**SMPD3 (Sphingomyelin phosphodiesterase 3) in Sus scrofa [A0A287AXH1]**

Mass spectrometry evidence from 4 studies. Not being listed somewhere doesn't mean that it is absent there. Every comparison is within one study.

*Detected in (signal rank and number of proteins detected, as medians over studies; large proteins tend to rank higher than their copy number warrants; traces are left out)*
  caudate nucleus: #2100 of 5100 (1 study)
  jejunum: #2100 of 3500 (1 study)
  ileum: #2200 of 3300 (1 study)
  liver: #3500 of 5600 (1 study)
  pituitary gland: #4300 of 6400 (1 study)